PE 44:3

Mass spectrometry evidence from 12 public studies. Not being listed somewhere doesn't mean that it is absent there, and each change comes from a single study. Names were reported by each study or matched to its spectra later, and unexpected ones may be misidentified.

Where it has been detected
• sciatic nerve (Mus musculus) — 3 studies
• kidney (Mus musculus) — 2 studies
• duodenum (Canis lupus familiaris) — 1 study
• ileum (Canis lupus familiaris) — 1 study
• colon (Canis lupus familiaris) — 1 study
• rectum (Canis lupus familiaris) — 1 study
• MDA-MB-468 cells (Homo sapiens) — 1 study
• blood serum (Homo sapiens) — 1 study
• urine (Homo sapiens) — 1 study
• Huh7 cells (Homo sapiens) — 1 study
• retina (Mus musculus) — 1 study
• blood plasma (Mus musculus) — 1 study
• dorsal root ganglion (Mus musculus) — 1 study
• liver (Mus musculus) — 1 study
• distal colon (Rattus norvegicus) — 1 study
• cultured cells (Trypanosoma brucei brucei) — 1 study

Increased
• sciatic nerve of male C57BL/6 mice; high-fat diet vs control diet, at 24 weeks: 1.6× (n=9)

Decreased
• human urine; focal segmental glomerulosclerosis vs healthy: 2.2× (n=9)